# kpna4 (Importin subunit alpha) in Danio rerio

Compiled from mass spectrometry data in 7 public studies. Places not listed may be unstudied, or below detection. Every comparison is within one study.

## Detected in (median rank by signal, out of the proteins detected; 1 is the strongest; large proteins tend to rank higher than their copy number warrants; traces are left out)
• PAC2 cells | rank 2000 of 6400 (1 study)
• ventricle | rank 2200 of 5000 (1 study)
• endothelial cells | rank 1400 of 2000 (1 study)
• liver | rank 2200 of 5200 (1 study)
• eye | rank 1800 of 2700 (1 study)
• atrium | rank 2500 of 5300 (1 study)
• larval trunk | rank 2700 of 5700 (1 study)
• larva | rank 3300 of 6000 (1 study)